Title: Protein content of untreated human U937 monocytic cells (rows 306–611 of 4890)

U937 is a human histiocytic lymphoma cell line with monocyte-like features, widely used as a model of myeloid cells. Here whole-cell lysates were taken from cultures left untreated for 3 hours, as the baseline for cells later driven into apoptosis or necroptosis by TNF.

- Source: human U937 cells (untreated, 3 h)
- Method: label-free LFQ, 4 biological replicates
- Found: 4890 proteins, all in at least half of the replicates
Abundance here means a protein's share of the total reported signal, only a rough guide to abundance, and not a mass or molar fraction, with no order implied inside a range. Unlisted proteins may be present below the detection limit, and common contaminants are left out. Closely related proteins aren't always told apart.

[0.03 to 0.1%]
AARS1 (Alanine--tRNA ligase, cytoplasmic); ABCE1 (ATP-binding cassette sub-family E member 1); ABCF1 (ATP-binding cassette sub-family F member 1); ACAT1 (Acetyl-CoA acetyltransferase, mitochondrial); ACAT2 (Acetyl-CoA acetyltransferase, cytosolic); ACIN1 (Apoptotic chromatin condensation inducer in the nucleus); ACLY (ATP-citrate synthase); ACO2 (Aconitate hydratase, mitochondrial); ACTR2 (Actin-related protein 2); AIFM1 (Apoptosis-inducing factor 1, mitochondrial); ALDH18A1 (Delta-1-pyrroline-5-carboxylate synthase).
ALYREF (THO complex subunit 4); ANP32B (Acidic leucine-rich nuclear phosphoprotein 32 family member B); ANXA1 (Annexin A1); ANXA11 (Annexin A11); ANXA5 (Annexin A5); APMAP (Adipocyte plasma membrane-associated protein); ARF1/ARF3 (ADP-ribosylation factor 1); ARFGEF1 (Brefeldin A-inhibited guanine nucleotide-exchange protein 1); ARHGDIA (Rho GDP-dissociation inhibitor 1); ARHGEF2 (Rho guanine nucleotide exchange factor 2); ARPC1B (Actin-related protein 2/3 complex subunit 1B).
ARPC2 (Actin-related protein 2/3 complex subunit 2); ARPC4 (Actin-related protein 2/3 complex subunit 4); ARPC5 (Actin-related protein 2/3 complex subunit 5); ATAD3A (ATPase family AAA domain-containing protein 3A); ATIC (Bifunctional purine biosynthesis protein ATIC); ATP1A1 (Sodium/potassium-transporting ATPase subunit alpha-1); ATP5PB (ATP synthase peripheral stalk subunit b, mitochondrial); ATP6V1A (V-type proton ATPase catalytic subunit A); B2M (Beta-2-microglobulin); BANF1 (Barrier-to-autointegration factor); BCAP31 (B-cell receptor-associated protein 31).
BCLAF1 (Bcl-2-associated transcription factor 1); BLTP3A (Bridge-like lipid transfer protein family member 3A); BSG (Basigin); BTF3 (Transcription factor BTF3); BZW2 (eIF5-mimic protein 1); C1QBP (Complement component 1 Q subcomponent-binding protein, mitochondrial); CALU (Calumenin); CAND1 (Cullin-associated NEDD8-dissociated protein 1); CAPRIN1 (Caprin-1); CCAR2 (Cell cycle and apoptosis regulator protein 2); CDC37 (Hsp90 co-chaperone Cdc37).
CDC42 (Cell division control protein 42 homolog); CDC5L (Cell division cycle 5-like protein); CHCHD3 (MICOS complex subunit MIC19); CHMP4B (Charged multivesicular body protein 4b); CNDP2 (Cytosolic non-specific dipeptidase); COPA (Coatomer subunit alpha); COPB1 (Coatomer subunit beta); COPG1 (Coatomer subunit gamma-1); COX4I1 (Cytochrome c oxidase subunit 4 isoform 1, mitochondrial); CSDE1 (Cold shock domain-containing protein E1); CYRIB (CYFIP-related Rac1 interactor B).
DBI (Acyl-CoA-binding protein); DDB1 (DNA damage-binding protein 1); DDOST (Dolichyl-diphosphooligosaccharide--protein glycosyltransferase 48 kDa subunit); DDX1 (ATP-dependent RNA helicase DDX1); DDX46 (Probable ATP-dependent RNA helicase DDX46); DHX15 (ATP-dependent RNA helicase DHX15); DLD (Dihydrolipoyl dehydrogenase, mitochondrial); DNAJA1 (DnaJ homolog subfamily A member 1); DNAJC8 (DnaJ homolog subfamily C member 8); DNMT1 (DNA (cytosine-5)-methyltransferase 1); EDF1 (Endothelial differentiation-related factor 1).
EFHD2 (EF-hand domain-containing protein D2); EFTUD2 (116 kDa U5 small nuclear ribonucleoprotein component); EIF2S1 (Eukaryotic translation initiation factor 2 subunit 1); EIF2S2 (Eukaryotic translation initiation factor 2 subunit 2); EIF3C/EIF3CL (Eukaryotic translation initiation factor 3 subunit C); EIF3G (Eukaryotic translation initiation factor 3 subunit G); EIF3I (Eukaryotic translation initiation factor 3 subunit I); EIF3J (Eukaryotic translation initiation factor 3 subunit J); EIF3L (Eukaryotic translation initiation factor 3 subunit L); EIF4A3 (Eukaryotic initiation factor 4A-III); EIF4H (Eukaryotic translation initiation factor 4H).
ELANE (Neutrophil elastase); ELAVL1 (ELAV-like protein 1); ESD (S-formylglutathione hydrolase); ETFA (Electron transfer flavoprotein subunit alpha, mitochondrial); FAH (Fumarylacetoacetase); FBL (rRNA 2'-O-methyltransferase fibrillarin); FDPS (Farnesyl pyrophosphate synthase); FEN1 (Flap endonuclease 1); FERMT3 (Fermitin family homolog 3); FH (Fumarate hydratase, mitochondrial); FKBP1A (Peptidyl-prolyl cis-trans isomerase FKBP1A).
FUBP1 (Far upstream element-binding protein 1); G3BP1 (Ras GTPase-activating protein-binding protein 1); G6PD (Glucose-6-phosphate 1-dehydrogenase); GCN1 (Stalled ribosome sensor GCN1); GLUD1/GLUD2 (Glutamate dehydrogenase 1, mitochondrial); GMPS (GMP synthase [glutamine-hydrolyzing]); GNAI2 (Guanine nucleotide-binding protein G(i) subunit alpha-2); GNB1 (Guanine nucleotide-binding protein G(I)/G(S)/G(T) subunit beta-1); GSR (Glutathione reductase, mitochondrial); GTF2I (General transcription factor II-I); H3-3A/H3-5 (Histone H3.3).
H3-7 (Histone H3-7); HADHB (Trifunctional enzyme subunit beta, mitochondrial); HAT1 (Histone acetyltransferase type B catalytic subunit); HCFC1 (Host cell factor 1); HCLS1 (Hematopoietic lineage cell-specific protein); HDDC3 (Guanosine-3',5'-bis(diphosphate) 3'-pyrophosphohydrolase MESH1); HLA-C (HLA class I histocompatibility antigen, C alpha chain); HMGA1 (High mobility group protein HMG-I/HMG-Y); HNRNPAB (Heterogeneous nuclear ribonucleoprotein A/B); HNRNPUL2 (Heterogeneous nuclear ribonucleoprotein U-like protein 2); HSD17B10 (3-hydroxyacyl-CoA dehydrogenase type-2).
HSD17B4 (Peroxisomal multifunctional enzyme type 2); HSPA4 (Heat shock 70 kDa protein 4); IARS1 (Isoleucine--tRNA ligase, cytoplasmic); IGF2R (Cation-independent mannose-6-phosphate receptor); ILF2 (Interleukin enhancer-binding factor 2); IPO4 (Importin-4); IRF2BP2 (Interferon regulatory factor 2-binding protein 2); KARS1 (Lysine--tRNA ligase); KHDRBS1 (KH domain-containing, RNA-binding, signal transduction-associated protein 1); KIF5B (Kinesin-1 heavy chain); KPNA2 (Importin subunit alpha-1).
LAMP1 (Lysosome-associated membrane glycoprotein 1); LAP3 (Cytosol aminopeptidase); LARS1 (Leucine--tRNA ligase, cytoplasmic); LASP1 (LIM and SH3 domain protein 1); LMAN1 (Protein ERGIC-53); LMNB2 (Lamin-B2); LONP1 (Lon protease homolog, mitochondrial); LRRC59 (Leucine-rich repeat-containing protein 59); LRRFIP1 (Leucine-rich repeat flightless-interacting protein 1); LUC7L2 (Putative RNA-binding protein Luc7-like 2); LYAR (Cell growth-regulating nucleolar protein).
LYZ (Lysozyme C); MACF1 (Microtubule-actin cross-linking factor 1, isoforms 1/2/3/4/5); MACROH2A1 (Core histone macro-H2A.1); MAN2B1 (Lysosomal alpha-mannosidase); MANF (Mesencephalic astrocyte-derived neurotrophic factor); MAP4 (Microtubule-associated protein 4); MAPRE1 (Microtubule-associated protein RP/EB family member 1); MARCKS (Myristoylated alanine-rich C-kinase substrate); MNDA (Myeloid cell nuclear differentiation antigen); MTDH (Protein LYRIC); MTPN (Myotrophin).
MYBBP1A (Myb-binding protein 1A); MYL12A/MYL9 (Myosin regulatory light chain 12A); MYL6 (Myosin light polypeptide 6); MYO1G (Unconventional myosin-Ig); NAA15 (N-alpha-acetyltransferase 15, NatA auxiliary subunit); NACA (Nascent polypeptide-associated complex subunit alpha, muscle-specific form); NAP1L1 (Nucleosome assembly protein 1-like 1); NARS1 (Asparagine--tRNA ligase, cytoplasmic); NLN (Neurolysin, mitochondrial); NME1 (Nucleoside diphosphate kinase A); NOP56 (Nucleolar protein 56).
NOP58 (Nucleolar protein 58); NPM3 (Nucleoplasmin-3); NSF (Vesicle-fusing ATPase); NUCB2 (Nucleobindin-2); NUMA1 (Nuclear mitotic apparatus protein 1); NUP210 (Nuclear pore membrane glycoprotein 210); NUP93 (Nuclear pore complex protein Nup93); PAFAH1B3 (Platelet-activating factor acetylhydrolase IB subunit alpha1); PAICS (Bifunctional phosphoribosylaminoimidazole carboxylase/phosphoribosylaminoimidazole succinocarboxamide synthetase); PCBP2 (Poly(rC)-binding protein 2); PCMT1 (Protein-L-isoaspartate(D-aspartate) O-methyltransferase).
PCNP (PEST proteolytic signal-containing nuclear protein); PDAP1 (28 kDa heat- and acid-stable phosphoprotein); PDCD11 (Protein RRP5 homolog); PDCD5 (Programmed cell death protein 5); PDS5A (Sister chromatid cohesion protein PDS5 homolog A); PFAS (Phosphoribosylformylglycinamidine synthase); PFKL (ATP-dependent 6-phosphofructokinase, liver type); PFKP (ATP-dependent 6-phosphofructokinase, platelet type); PGM1 (Phosphoglucomutase-1); PNP (Purine nucleoside phosphorylase); PPM1G (Protein phosphatase 1G).
PPP1CA (Serine/threonine-protein phosphatase PP1-alpha catalytic subunit); PRAM1 (PML-RARA-regulated adapter molecule 1); PRDX3 (Thioredoxin-dependent peroxide reductase, mitochondrial); PRDX4 (Peroxiredoxin-4); PRPF19 (Pre-mRNA-processing factor 19); PRPF8 (Pre-mRNA-processing-splicing factor 8); PRRC2C (Protein PRRC2C); PSMA1 (Proteasome subunit alpha type-1); PSMA3 (Proteasome subunit alpha type-3); PSMA5 (Proteasome subunit alpha type-5); PSMA7 (Proteasome subunit alpha type-7).
PSMB1 (Proteasome subunit beta type-1); PSMB7 (Proteasome subunit beta type-7); PSMC1 (26S proteasome regulatory subunit 4); PSMC4 (26S proteasome regulatory subunit 6B); PSMD1 (26S proteasome non-ATPase regulatory subunit 1); PSMD11 (26S proteasome non-ATPase regulatory subunit 11); PSMD2 (26S proteasome non-ATPase regulatory subunit 2); PSMD3 (26S proteasome non-ATPase regulatory subunit 3); PSME1 (Proteasome activator complex subunit 1); PTGES3 (Prostaglandin E synthase 3); PTPN6 (Tyrosine-protein phosphatase non-receptor type 6).
PYCARD (Apoptosis-associated speck-like protein containing a CARD); PYGL (Glycogen phosphorylase, liver form); QARS1 (Glutamine--tRNA ligase); RAB10 (Ras-related protein Rab-10); RAB11B (Ras-related protein Rab-11B); RAB1B (Ras-related protein Rab-1B); RAB7A (Ras-related protein Rab-7a); RALY (RNA-binding protein Raly); RANBP1 (Ran-specific GTPase-activating protein); RANBP2 (E3 SUMO-protein ligase RanBP2); RANGAP1 (Ran GTPase-activating protein 1).
RARS1 (Arginine--tRNA ligase, cytoplasmic); RBM14 (RNA-binding protein 14); RPA1 (Replication protein A 70 kDa DNA-binding subunit); RPL13A (Large ribosomal subunit protein uL13); RPL18A (Large ribosomal subunit protein eL20); RPL19 (Large ribosomal subunit protein eL19); RPL21 (Large ribosomal subunit protein eL21); RPL22 (Large ribosomal subunit protein eL22); RPL23 (Large ribosomal subunit protein uL14); RPL24 (Large ribosomal subunit protein eL24); RPL27 (Large ribosomal subunit protein eL27).
RPL27A (Large ribosomal subunit protein uL15); RPL28 (Large ribosomal subunit protein eL28); RPL29 (Large ribosomal subunit protein eL29); RPL30 (Large ribosomal subunit protein eL30); RPL31 (Large ribosomal subunit protein eL31); RPL32 (Large ribosomal subunit protein eL32); RPL34 (Large ribosomal subunit protein eL34); RPL9 (Large ribosomal subunit protein uL6); RPLP1 (Large ribosomal subunit protein P1); RPN2 (Dolichyl-diphosphooligosaccharide--protein glycosyltransferase subunit 2); RPS15 (Small ribosomal subunit protein uS19).
RPS15A (Small ribosomal subunit protein uS8); RPS21 (Small ribosomal subunit protein eS21); RPS25 (Small ribosomal subunit protein eS25); RPS26/RPS26P11 (Small ribosomal subunit protein eS26); RPS28 (Small ribosomal subunit protein eS28); RRBP1 (Ribosome-binding protein 1); RSL1D1 (Ribosomal L1 domain-containing protein 1); RTCB (RNA-splicing ligase RtcB homolog); RTN4 (Reticulon-4); RUVBL1 (RuvB-like 1); RUVBL2 (RuvB-like 2).
S100A6 (Protein S100-A6); SAFB (Scaffold attachment factor B1); SDHA (Succinate dehydrogenase [ubiquinone] flavoprotein subunit, mitochondrial); SF3A1 (Splicing factor 3A subunit 1); SF3A3 (Splicing factor 3A subunit 3); SF3B2 (Splicing factor 3B subunit 2); SF3B3 (Splicing factor 3B subunit 3); SH3BGRL3 (SH3 domain-binding glutamic acid-rich-like protein 3); SHMT2 (Serine hydroxymethyltransferase, mitochondrial); SLC1A5 (Neutral amino acid transporter B(0)); SLC3A2 (Amino acid transporter heavy chain SLC3A2).
SMARCA5 (SWI/SNF-related matrix-associated actin-dependent regulator of chromatin subfamily A member 5); SMARCC1 (SWI/SNF complex subunit SMARCC1); SMC1A (Structural maintenance of chromosomes protein 1A); SMC2 (Structural maintenance of chromosomes protein 2); SMC3 (Structural maintenance of chromosomes protein 3); SMC4 (Structural maintenance of chromosomes protein 4); SNRNP70 (U1 small nuclear ribonucleoprotein 70 kDa); SNRPD2 (Small nuclear ribonucleoprotein Sm D2); SP100 (Nuclear autoantigen Sp-100); SQOR (Sulfide:quinone oxidoreductase, mitochondrial); SRCAP (Helicase SRCAP).
SRP14 (Signal recognition particle 14 kDa protein); SRPK1 (SRSF protein kinase 1); SRRM2 (Serine/arginine repetitive matrix protein 2); SRRT (Serrate RNA effector molecule homolog); SRSF1 (Serine/arginine-rich splicing factor 1); SRSF4 (Serine/arginine-rich splicing factor 4); SRSF7 (Serine/arginine-rich splicing factor 7); SSRP1 (FACT complex subunit SSRP1); ST13/ST13P5 (Hsc70-interacting protein); STRAP (Serine-threonine kinase receptor-associated protein); SUPT16H (FACT complex subunit SPT16).
TAF15 (TATA-binding protein-associated factor 2N); TCOF1 (Treacle protein); TIMM44 (Mitochondrial import inner membrane translocase subunit TIM44); TMOD3 (Tropomodulin-3); TMPO (Lamina-associated polypeptide 2, isoform alpha); TOP1 (DNA topoisomerase 1); TOP2A (DNA topoisomerase 2-alpha); TPM3 (Tropomyosin alpha-3 chain); TPX2 (Targeting protein for Xklp2); TRA2B (Transformer-2 protein homolog beta); TRAP1 (Heat shock protein 75 kDa, mitochondrial).
TSN (Translin); TUBB8/TUBB8B (Tubulin beta-8 chain); TWF2 (Twinfilin-2); TXNDC5 (Thioredoxin domain-containing protein 5); TXNL1 (Thioredoxin-like protein 1); U2AF2 (Splicing factor U2AF 65 kDa subunit); UBA2 (SUMO-activating enzyme subunit 2); UBE2L3 (Ubiquitin-conjugating enzyme E2 L3); UGP2 (UTP--glucose-1-phosphate uridylyltransferase); UPF1 (Regulator of nonsense transcripts 1); UQCRC2 (Cytochrome b-c1 complex subunit 2, mitochondrial).
VAMP8 (Vesicle-associated membrane protein 8); VASP (Vasodilator-stimulated phosphoprotein); VAT1 (Synaptic vesicle membrane protein VAT-1 homolog); VDAC1 (Non-selective voltage-gated ion channel VDAC1); VDAC3 (Non-selective voltage-gated ion channel VDAC3); VPS35 (Vacuolar protein sorting-associated protein 35); WARS1 (Tryptophan--tRNA ligase, cytoplasmic); WDR1 (WD repeat-containing protein 1); XPO1 (Exportin-1).